## Mesocricetus auratus Mrpl21 Large ribosomal subunit protein bL21m

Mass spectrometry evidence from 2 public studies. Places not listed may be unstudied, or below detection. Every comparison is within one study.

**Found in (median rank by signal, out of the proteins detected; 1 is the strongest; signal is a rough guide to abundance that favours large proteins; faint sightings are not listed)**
• BHK-21 cells: rank 3500 of 7000 (1 study)
• inferior colliculus: rank 3000 of 5000 (1 study)

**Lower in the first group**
• hamster BHK-21 fibroblast cells; 4 °C cold exposure vs 37 °C: 1.3x (n=4)